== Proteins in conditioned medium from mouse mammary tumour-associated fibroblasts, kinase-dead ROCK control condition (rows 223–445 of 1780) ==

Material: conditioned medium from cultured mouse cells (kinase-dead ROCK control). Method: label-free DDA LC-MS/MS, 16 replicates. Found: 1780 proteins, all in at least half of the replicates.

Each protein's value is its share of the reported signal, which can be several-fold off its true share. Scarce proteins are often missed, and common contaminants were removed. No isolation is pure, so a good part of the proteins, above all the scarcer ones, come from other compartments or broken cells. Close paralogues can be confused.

Cndp2 (Cytosolic non-specific dipeptidase) [Q9D1A2]: 0.068%, usual location: cytoplasm; Col4a1 (Collagen alpha-1(IV) chain) [P02463]: 0.068%, usual location: secreted and extracellular space; Lgals3 (Galectin-3) [P16110]: 0.068%, usual location: cytoplasm and nucleus; Tpm2 (Tropomyosin beta chain) [P58774]: 0.068%, usual location: cytoplasm and cytoskeleton; G3bp1 (Ras GTPase-activating protein-binding protein 1) [P97855]: 0.068%, usual location: cytoplasm and cytosol; Kpnb1 (Importin subunit beta-1) [P70168]: 0.068%, usual location: cytoplasm and nucleus; Septin2 (Septin-2) [P42208]: 0.066%, usual location: cytoplasm and cytoskeleton; Snd1 (Staphylococcal nuclease domain-containing protein 1) [Q78PY7]: 0.066%, usual location: cytoplasm and nucleus; Ezr (Ezrin) [P26040]: 0.066%, usual location: apical cell membrane and cell projection; Dpysl2 (Dihydropyrimidinase-related protein 2) [O08553]: 0.066%, usual location: cytoplasm and cytosol; Nes (Nestin) [Q6P5H2]: 0.065%; Eif3a (Eukaryotic translation initiation factor 3 subunit A) [P23116]: 0.065%, usual location: cytoplasm and cytoskeleton; Rps10 (Small ribosomal subunit protein eS10) [P63325]: 0.065%, usual location: cytoplasm and nucleus; Cct4 (T-complex protein 1 subunit delta) [P80315]: 0.065%, usual location: cytoplasm and melanosome; Prdx4 (Peroxiredoxin-4) [O08807]: 0.065%, usual location: cytoplasm and endoplasmic reticulum; Ccdc80 (Coiled-coil domain-containing protein 80) [Q8R2G6]: 0.064%, usual location: secreted and extracellular space; Rps17 (Small ribosomal subunit protein eS17) [P63276]: 0.064%, usual location: cytoplasm and nucleus; Rpl3 (Large ribosomal subunit protein uL3) [P27659]: 0.064%, usual location: nucleus and nucleolus; Ppib (Peptidyl-prolyl cis-trans isomerase B) [P24369]: 0.063%, usual location: endoplasmic reticulum and melanosome.
App (Amyloid-beta precursor protein) [P12023]: 0.063%, usual location: cell membrane and membrane; Flnc (Filamin-C) [Q8VHX6]: 0.062%, usual location: cytoplasm and membrane; Mdh2 (Malate dehydrogenase, mitochondrial) [P08249]: 0.062%, usual location: mitochondrion; Rps28 (Small ribosomal subunit protein eS28) [P62858]: 0.062%, usual location: cytoplasm and cytosol; Atic (Bifunctional purine biosynthesis protein ATIC) [Q9CWJ9]: 0.061%, usual location: cytoplasm and cytosol; Sema7a (Semaphorin-7A) [Q9QUR8]: 0.061%, usual location: cell membrane; Ncam1 (Neural cell adhesion molecule 1) [P13595]: 0.061%, usual location: cell membrane; Rps25 (Small ribosomal subunit protein eS25) [P62852]: 0.061%, usual location: cytoplasm; Acly (ATP-citrate synthase) [Q91V92]: 0.06%, usual location: cytoplasm and cytosol; Gns (N-acetylglucosamine-6-sulfatase) [Q8BFR4]: 0.059%, usual location: lysosome; Hnrnpk (Heterogeneous nuclear ribonucleoprotein K) [P61979]: 0.059%, usual location: cytoplasm and nucleus; Vat1 (Synaptic vesicle membrane protein VAT-1 homolog) [Q62465]: 0.059%, usual location: cytoplasm and mitochondrion; Epb41l1 (Band 4.1-like protein 1) [Q9Z2H5]: 0.058%, usual location: cytoplasm and cytoskeleton; Pls3 (Plastin-3) [Q99K51]: 0.058%, usual location: cytoplasm; Csrp1 (Cysteine and glycine-rich protein 1) [P97315]: 0.058%, usual location: nucleus; Spp1 (Osteopontin) [Q3TLP1]: 0.058%; Spon1 (Spondin-1) [Q8VCC9]: 0.057%, usual location: secreted and extracellular space; Septin11 (Septin-11) [Q8C1B7]: 0.057%, usual location: cytoplasm and cytoskeleton; Idh1 (Isocitrate dehydrogenase [NADP] cytoplasmic) [O88844]: 0.057%, usual location: cytoplasm and cytosol.
Ass1 (Argininosuccinate synthase) [P16460]: 0.057%, usual location: cytoplasm and cytosol; Cct7 (T-complex protein 1 subunit eta) [P80313]: 0.057%, usual location: cytoplasm; Rps6 (Small ribosomal subunit protein eS6) [P62754]: 0.056%, usual location: cytoplasm and nucleus; Serpinb6 (Serpin B6) [Q60854]: 0.056%, usual location: cytoplasm; Gars1 (Glycine--tRNA ligase) [Q9CZD3]: 0.056%, usual location: cytoplasm and mitochondrion; Actr3 (Actin-related protein 3) [Q99JY9]: 0.056%, usual location: cytoplasm and cytoskeleton; Loxl3 (Lysyl oxidase homolog 3) [Q9Z175]: 0.056%, usual location: secreted and extracellular space; Timp2 (Metalloproteinase inhibitor 2) [P25785]: 0.056%, usual location: secreted; Ctsa (Lysosomal protective protein) [P16675]: 0.055%, usual location: lysosome; Ccn2 (CCN family member 2) [P29268]: 0.055%, usual location: secreted and extracellular space; Eif2s1 (Eukaryotic translation initiation factor 2 subunit 1) [Q6ZWX6]: 0.054%, usual location: cytoplasm and stress granule; Rplp1 (Large ribosomal subunit protein P1) [P47955]: 0.053%; Rps2 (Small ribosomal subunit protein uS5) [P25444]: 0.053%, usual location: cytoplasm and nucleus; Sptbn1 (Spectrin beta chain, non-erythrocytic 1) [Q62261]: 0.053%, usual location: cytoplasm and cytoskeleton; Serpina3h (Serpin domain-containing protein) [Q3U1B7]: 0.053%; Prdx5 (Peroxiredoxin-5, mitochondrial) [P99029]: 0.053%, usual location: mitochondrion and cytoplasm; Taldo1 (Transaldolase) [Q93092]: 0.053%, usual location: nucleus and cytoplasm; Ecm1 (Extracellular matrix protein 1) [Q61508]: 0.053%, usual location: secreted and extracellular space; Mdh1 (Malate dehydrogenase, cytoplasmic) [P14152]: 0.052%, usual location: cytoplasm and cytosol.
Sptan1 (Spectrin alpha chain, non-erythrocytic 1) [P16546]: 0.052%, usual location: cytoplasm and cytoskeleton; Ywhaq (14-3-3 protein theta) [P68254]: 0.052%, usual location: cytoplasm; Pa2g4 (Proliferation-associated protein 2G4) [P50580]: 0.052%, usual location: cytoplasm and nucleus; Rpl10a (Large ribosomal subunit protein uL1) [P53026]: 0.052%, usual location: cytoplasm; Ppa1 (Inorganic pyrophosphatase) [Q9D819]: 0.051%, usual location: cytoplasm; Krt7 (Keratin, type II cytoskeletal 7) [Q9DCV7]: 0.051%; Rpl21 (Large ribosomal subunit protein eL21) [O09167]: 0.05%, usual location: cytoplasm and cytosol; Itga3 (Integrin alpha-3) [Q62470]: 0.05%, usual location: cell membrane and cell projection; Rps9 (Small ribosomal subunit protein uS4) [Q6ZWN5]: 0.05%, usual location: cytoplasm and nucleus; Eif3b (Eukaryotic translation initiation factor 3 subunit B) [Q8JZQ9]: 0.05%, usual location: cytoplasm and stress granule; Rps13 (Small ribosomal subunit protein uS15) [P62301]: 0.05%, usual location: cytoplasm and nucleus; Psma6 (Proteasome subunit alpha type-6) [Q9QUM9]: 0.05%, usual location: cytoplasm and nucleus; Col6a3 (Collagen alpha-3(VI) chain) [E9PWQ3]: 0.05%; Agrn (Agrin) [A2ASQ1]: 0.049%, usual location: synapse and cell membrane; Rbp1 (Retinol-binding protein 1) [Q00915]: 0.049%, usual location: cytoplasm and lipid droplet; Rpl17 (Large ribosomal subunit protein uL22) [Q9CPR4]: 0.049%, usual location: cytoplasm; Rps20 (Small ribosomal subunit protein uS10) [P60867]: 0.048%, usual location: cytoplasm; S100a10 (Protein S100-A10) [P08207]: 0.048%; Naca (Nascent polypeptide-associated complex subunit alpha) [Q60817]: 0.047%, usual location: cytoplasm and nucleus.
Ddah1 (N(G),N(G)-dimethylarginine dimethylaminohydrolase 1) [Q9CWS0]: 0.047%; Hint1 (Adenosine 5'-monophosphoramidase HINT1) [P70349]: 0.046%, usual location: cytoplasm and nucleus; Lap3 (Cytosol aminopeptidase) [Q9CPY7]: 0.045%, usual location: cytoplasm; Ehd1 (EH domain-containing protein 1) [Q9WVK4]: 0.045%, usual location: recycling endosome membrane and early endosome membrane; Mmp3 (Stromelysin-1) [P28862]: 0.045%, usual location: secreted and extracellular space; Gstp1/Gstp2 (Glutathione S-transferase P 1) [P19157]: 0.045%, usual location: cytoplasm and mitochondrion; Col18a1 (Collagen alpha-1(XVIII) chain) [P39061]: 0.045%, usual location: secreted and extracellular space; Rars1 (Arginine--tRNA ligase, cytoplasmic) [Q9D0I9]: 0.045%, usual location: cytoplasm and cytosol; Fbn1 (Fibrillin-1) [Q61554]: 0.045%, usual location: secreted and extracellular space; Rps24 (Small ribosomal subunit protein eS24) [P62849]: 0.045%, usual location: cytoplasm and nucleus; Eprs1 (Bifunctional glutamate/proline--tRNA ligase) [Q8CGC7]: 0.044%, usual location: cytoplasm and cytosol; Arpc2 (Actin-related protein 2/3 complex subunit 2) [Q9CVB6]: 0.044%, usual location: cytoplasm and cytoskeleton; Oaf (Out at first protein homolog) [Q8QZR4]: 0.044%; Dcn (Decorin) [P28654]: 0.044%, usual location: secreted and extracellular space; Ppp2r1a (Serine/threonine-protein phosphatase 2A 65 kDa regulatory subunit A alpha isoform) [Q76MZ3]: 0.044%, usual location: cytoplasm and nucleus; Psma5 (Proteasome subunit alpha type-5) [Q9Z2U1]: 0.044%, usual location: cytoplasm and nucleus; Fabp5 (Fatty acid-binding protein 5) [Q05816]: 0.044%, usual location: cytoplasm and nucleus; Psma1 (Proteasome subunit alpha type-1) [Q9R1P4]: 0.044%, usual location: cytoplasm and nucleus; Cnn3 (Calponin-3) [Q9DAW9]: 0.043%.
Txnrd1 (Thioredoxin reductase 1, cytoplasmic) [Q9JMH6]: 0.042%, usual location: cytoplasm; Rpl8 (Large ribosomal subunit protein uL2) [P62918]: 0.042%, usual location: cytoplasm; Tpp1 (Tripeptidyl-peptidase 1) [O89023]: 0.041%, usual location: lysosome and melanosome; Rps12 (Small ribosomal subunit protein eS12) [P63323]: 0.041%, usual location: nucleus and nucleolus; Myh14 (Myosin-14) [Q6URW6]: 0.041%; Eif2s3x/Eif2s3y (Eukaryotic translation initiation factor 2 subunit 3, X-linked) [Q9Z0N1]: 0.041%, usual location: cytoplasm and cytosol; Ptbp1 (Polypyrimidine tract-binding protein 1) [P17225]: 0.041%, usual location: nucleus; Arpc1b (Actin-related protein 2/3 complex subunit 1B) [Q9WV32]: 0.04%, usual location: cytoplasm and cytoskeleton; Hnrnpu (Heterogeneous nuclear ribonucleoprotein U) [Q8VEK3]: 0.04%, usual location: nucleus and chromosome; Eef1b (Elongation factor 1-beta) [O70251]: 0.04%; Lcn2 (Neutrophil gelatinase-associated lipocalin) [P11672]: 0.04%, usual location: secreted and cytoplasmic granule lumen; Psmb4 (Proteasome subunit beta type-4) [P99026]: 0.04%, usual location: cytoplasm and nucleus; Palld (Palladin) [Q9ET54]: 0.039%, usual location: cytoplasm and cytoskeleton; Septin7 (Septin-7) [O55131]: 0.039%, usual location: cytoplasm and chromosome; Syncrip (Heterogeneous nuclear ribonucleoprotein Q) [Q7TMK9]: 0.039%, usual location: nucleus and nucleoplasm; Arpc3 (Actin-related protein 2/3 complex subunit 3) [Q9JM76]: 0.039%, usual location: cytoplasm and cytoskeleton; S100a4 (Protein S100-A4) [P07091]: 0.039%, usual location: secreted and nucleus; Mmp12 (Macrophage metalloelastase) [P34960]: 0.039%, usual location: secreted and extracellular space; Mtpn (Myotrophin) [P62774]: 0.039%, usual location: cytoplasm and nucleus.
Psma2 (Proteasome subunit alpha type-2) [P49722]: 0.039%, usual location: cytoplasm and nucleus; Hspb1 (Heat shock protein beta-1) [P14602]: 0.039%, usual location: cytoplasm and nucleus; Ppih (Peptidyl-prolyl cis-trans isomerase H) [Q9D868]: 0.039%, usual location: nucleus and cytoplasm; Sumo2/Sumo3 (Small ubiquitin-related modifier 2) [P61957]: 0.039%, usual location: nucleus and pml body; Rps21 (Small ribosomal subunit protein eS21) [Q9CQR2]: 0.039%, usual location: cytoplasm and cytosol; Fdps (Farnesyl pyrophosphate synthase) [Q920E5]: 0.039%, usual location: cytoplasm; H1-4 (Histone H1.4) [P43274]: 0.038%, usual location: nucleus and chromosome; Pdia4 (Protein disulfide-isomerase A4) [P08003]: 0.038%, usual location: endoplasmic reticulum and melanosome; Rps15 (Small ribosomal subunit protein uS19) [P62843]: 0.038%, usual location: cytoplasm; Nars1 (Asparagine--tRNA ligase, cytoplasmic) [Q8BP47]: 0.038%, usual location: cytoplasm; Niban2 (Protein Niban 2) [Q8R1F1]: 0.038%, usual location: cytoplasm and cytosol; Map4 (Microtubule-associated protein 4) [P27546]: 0.038%, usual location: cytoplasm and cytoskeleton; Rps26 (Small ribosomal subunit protein eS26) [P62855]: 0.038%, usual location: cytoplasm and cytosol; Rpl26 (Large ribosomal subunit protein uL24) [P61255]: 0.038%, usual location: cytoplasm; Crip2 (Cysteine-rich protein 2) [Q9DCT8]: 0.038%; Psmb1 (Proteasome subunit beta type-1) [O09061]: 0.037%, usual location: cytoplasm and nucleus; Lama4 (Laminin subunit alpha-4) [P97927]: 0.037%, usual location: secreted and extracellular space; Rpl23a (Large ribosomal subunit protein uL23) [P62751]: 0.037%, usual location: cytoplasm and nucleus; Basp1 (Brain acid soluble protein 1) [Q91XV3]: 0.037%, usual location: cell membrane and cell projection.
Copa (Coatomer subunit alpha) [Q8CIE6]: 0.037%, usual location: cytoplasm and Golgi; Clstn1 (Calsyntenin-1) [Q9EPL2]: 0.037%, usual location: postsynaptic cell membrane and endoplasmic reticulum; Rpl24 (Large ribosomal subunit protein eL24) [Q8BP67]: 0.037%, usual location: cytoplasm; Abracl (Costars family protein ABRACL) [Q4KML4]: 0.037%; Cd44 (CD44 antigen) [Q3UNN2]: 0.037%; Sfpq (Splicing factor, proline- and glutamine-rich) [Q8VIJ6]: 0.036%, usual location: nucleus and cytoplasm; Cdv3 (Protein CDV3) [Q4VAA2]: 0.036%, usual location: cytoplasm; Gpc1 (Glypican-1) [Q9QZF2]: 0.036%, usual location: cell membrane and endosome; Ahcy (Adenosylhomocysteinase) [P50247]: 0.036%, usual location: cytoplasm and melanosome; Hspd1 (60 kDa heat shock protein, mitochondrial) [P63038]: 0.036%, usual location: mitochondrion; Fam3c (Protein FAM3C) [Q91VU0]: 0.035%, usual location: secreted and cytoplasmic vesicle; Actr2 (Actin-related protein 2) [P61161]: 0.035%, usual location: cytoplasm and cytoskeleton; Hyou1 (Hypoxia up-regulated protein 1) [Q9JKR6]: 0.035%, usual location: endoplasmic reticulum; Dag1 (Dystroglycan 1) [Q62165]: 0.035%, usual location: secreted and extracellular space; Rps11 (Small ribosomal subunit protein uS17) [P62281]: 0.035%, usual location: cytoplasm and nucleus; Rad23b (UV excision repair protein RAD23 homolog B) [P54728]: 0.035%, usual location: nucleus and cytoplasm; Rsu1 (Ras suppressor protein 1) [Q01730]: 0.035%; Pdlim7 (PDZ and LIM domain protein 7) [Q3TJD7]: 0.035%, usual location: cytoplasm and cytoskeleton; Mfge8 (Lactadherin) [P21956]: 0.034%, usual location: membrane and secreted.
Rps5 (Small ribosomal subunit protein uS7) [P97461]: 0.034%, usual location: cytoplasm and nucleus; Fkbp10 (Peptidyl-prolyl cis-trans isomerase FKBP10) [Q61576]: 0.034%, usual location: endoplasmic reticulum; Atp1a1 (Sodium/potassium-transporting ATPase subunit alpha-1) [Q8VDN2]: 0.033%, usual location: cell membrane and basolateral cell membrane; Rps14 (Small ribosomal subunit protein uS11) [P62264]: 0.033%, usual location: cytoplasm and nucleus; Tcn2 (Transcobalamin-2) [O88968]: 0.033%, usual location: secreted; Septin9 (Septin-9) [Q80UG5]: 0.033%, usual location: cytoplasm and cytoskeleton; Arpc4 (Actin-related protein 2/3 complex subunit 4) [P59999]: 0.033%, usual location: cytoplasm and cytoskeleton; Tbca (Tubulin-specific chaperone A) [P48428]: 0.033%, usual location: cytoplasm and cytoskeleton; Rpl12 (Large ribosomal subunit protein uL11) [P35979]: 0.033%, usual location: cytoplasm; Cmpk1 (UMP-CMP kinase) [Q9DBP5]: 0.033%, usual location: nucleus and cytoplasm; Got1 (Aspartate aminotransferase, cytoplasmic) [P05201]: 0.033%, usual location: cytoplasm; C3 (Complement C3) [P01027]: 0.033%, usual location: secreted and cell surface; Rpl36 (Large ribosomal subunit protein eL36) [P47964]: 0.032%, usual location: cytoplasm and cytosol; Rpl13a (Large ribosomal subunit protein uL13) [P19253]: 0.032%, usual location: cytoplasm; Dpp3 (Dipeptidyl peptidase 3) [Q99KK7]: 0.032%, usual location: cytoplasm and cytosol; Atp6v1a (V-type proton ATPase catalytic subunit A) [P50516]: 0.031%, usual location: cytoplasm and cytosol; Sars1 (Serine--tRNA ligase, cytoplasmic) [P26638]: 0.031%, usual location: cytoplasm and nucleus; Myl12b (Myosin regulatory light chain 12B) [Q3THE2]: 0.031%; Ganab (Neutral alpha-glucosidase AB) [Q8BHN3]: 0.031%, usual location: endoplasmic reticulum and Golgi.
Rpl35 (Large ribosomal subunit protein uL29) [Q6ZWV7]: 0.031%, usual location: cytoplasm; Ube2l3 (Ubiquitin-conjugating enzyme E2 L3) [P68037]: 0.031%, usual location: nucleus and cytoplasm; Txndc17 (Thioredoxin domain-containing protein 17) [Q9CQM5]: 0.031%, usual location: cytoplasm; Rps15a (Small ribosomal subunit protein uS8) [P62245]: 0.03%, usual location: cytoplasm and nucleus; Eif3c (Eukaryotic translation initiation factor 3 subunit C) [Q8R1B4]: 0.03%, usual location: cytoplasm; P4ha1 (Prolyl 4-hydroxylase subunit alpha-1) [Q60715]: 0.03%, usual location: endoplasmic reticulum; Ube2n (Ubiquitin-conjugating enzyme E2 N) [P61089]: 0.03%, usual location: nucleus and cytoplasm; Mapre1 (Microtubule-associated protein RP/EB family member 1) [Q61166]: 0.03%, usual location: cytoplasm and cytoskeleton; Ak1 (Adenylate kinase isoenzyme 1) [Q9R0Y5]: 0.03%, usual location: cytoplasm; Asah1 (Acid ceramidase) [Q9WV54]: 0.03%, usual location: lysosome and secreted; Cand1 (Cullin-associated NEDD8-dissociated protein 1) [Q6ZQ38]: 0.03%, usual location: cytoplasm and nucleus; Prss23 (Serine protease 23) [Q9D6X6]: 0.03%, usual location: secreted; Hdlbp (Vigilin) [Q8VDJ3]: 0.03%, usual location: cytoplasm and nucleus; Rpl34 (Large ribosomal subunit protein eL34) [Q9D1R9]: 0.029%, usual location: cytoplasm and cytosol; Fermt2 (Fermitin family homolog 2) [Q8CIB5]: 0.029%, usual location: cytoplasm and cell cortex; Rpl27a (Large ribosomal subunit protein uL15) [P14115]: 0.029%, usual location: cytoplasm; Coro1c (Coronin-1C) [Q9WUM4]: 0.029%, usual location: cell membrane and cell projection; Capzb (F-actin-capping protein subunit beta) [P47757]: 0.029%, usual location: cytoplasm and cytoskeleton; Gm5409 (trypsin) [Q7M754]: 0.029%.
Nap1l1 (Nucleosome assembly protein 1-like 1) [P28656]: 0.029%, usual location: nucleus and cytoplasm; Rps29 (Small ribosomal subunit protein uS14) [P62274]: 0.029%, usual location: cytoplasm and cytosol; Pdia6 (Protein disulfide-isomerase A6) [Q922R8]: 0.029%, usual location: endoplasmic reticulum and cell membrane; Capza1 (F-actin-capping protein subunit alpha-1) [P47753]: 0.029%, usual location: cytoplasm and cytoskeleton; Rpl10/Rpl10l (Large ribosomal subunit protein uL16) [Q6ZWV3]: 0.028%, usual location: cytoplasm; Cfl2 (Cofilin-2) [P45591]: 0.028%, usual location: nucleus and cytoplasm; Itga5 (Integrin alpha-5) [P11688]: 0.028%, usual location: cell membrane and cell junction; Psma3 (Proteasome subunit alpha type-3) [O70435]: 0.028%, usual location: cytoplasm and nucleus; Lars1 (Leucine--tRNA ligase, cytoplasmic) [Q8BMJ2]: 0.028%, usual location: cytoplasm; Cdh11 (Cadherin-11) [P55288]: 0.028%, usual location: cell membrane; St13 (Hsc70-interacting protein) [Q99L47]: 0.028%, usual location: cytoplasm; Ddx39b (Spliceosome RNA helicase Ddx39b) [Q9Z1N5]: 0.028%, usual location: nucleus and cytoplasm; Btf3 (Transcription factor BTF3) [Q64152]: 0.028%, usual location: cytoplasm and nucleus; Cnn2 (Calponin-2) [Q08093]: 0.027%; Mtap (S-methyl-5'-thioadenosine phosphorylase) [Q9CQ65]: 0.027%, usual location: cytoplasm and nucleus; Npepps (Puromycin-sensitive aminopeptidase) [Q11011]: 0.027%, usual location: cytoplasm and cytosol; Hnrnpf (Heterogeneous nuclear ribonucleoprotein F) [Q9Z2X1]: 0.027%, usual location: nucleus and nucleoplasm; Tubb2b (Tubulin beta-2B chain) [Q9CWF2]: 0.027%, usual location: cytoplasm and cytoskeleton; Plod2 (Procollagen-lysine,2-oxoglutarate 5-dioxygenase 2) [Q9R0B9]: 0.027%, usual location: rough endoplasmic reticulum membrane.
Fkbp3 (Peptidyl-prolyl cis-trans isomerase FKBP3) [Q62446]: 0.027%, usual location: nucleus; Psmb6 (Proteasome subunit beta type-6) [Q60692]: 0.027%, usual location: cytoplasm and nucleus; Ugp2 (UTP--glucose-1-phosphate uridylyltransferase) [Q91ZJ5]: 0.027%, usual location: cytoplasm; Epb41l2 (Band 4.1-like protein 2) [O70318]: 0.027%, usual location: cytoplasm and cytoskeleton; Nap1l4 (Nucleosome assembly protein 1-like 4) [Q78ZA7]: 0.027%, usual location: nucleus and cytoplasm; Nme1 (Nucleoside diphosphate kinase A) [P15532]: 0.026%, usual location: cytoplasm and nucleus; Ranbp1 (Ran-specific GTPase-activating protein) [P34022]: 0.026%; Eif1/Eif1b (Eukaryotic translation initiation factor 1) [P48024]: 0.026%, usual location: cytoplasm; Dpysl3 (Dihydropyrimidinase-related protein 3) [Q62188]: 0.026%, usual location: cytoplasm and cell projection; Col4a2 (Collagen alpha-2(IV) chain) [P08122]: 0.026%, usual location: secreted and extracellular space; Psmd2 (26S proteasome non-ATPase regulatory subunit 2) [Q8VDM4]: 0.026%; Cttn (Src substrate cortactin) [Q60598]: 0.026%, usual location: cytoplasm and cytoskeleton; Myo1c (Unconventional myosin-Ic) [Q9WTI7]: 0.026%, usual location: cytoplasm and nucleus; Eif3d (Eukaryotic translation initiation factor 3 subunit D) [O70194]: 0.026%, usual location: cytoplasm.